Trypanosoma cruzi TCDM_04758, Short chain 3-hydroxyacyl-CoA dehydrogenase

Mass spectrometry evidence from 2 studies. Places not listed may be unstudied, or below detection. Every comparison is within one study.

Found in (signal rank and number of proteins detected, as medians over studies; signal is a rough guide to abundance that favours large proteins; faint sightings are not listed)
cultured cells (Trypanosoma cruzi with Rattus norvegicus)	#240 of 3100 (1 study)
cultured cells	#290 of 3400 (2 studies)

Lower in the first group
cell-derived trypomastigotes vs epimastigotes [Trypanosoma cruzi Sylvio X10 cell culture-derived trypomastigotes from infected H9-C2 cardiomyocyte cultures vs Trypanosoma cruzi Sylvio X10 epimastigotes from axenic culture]: 1.6x (n=4)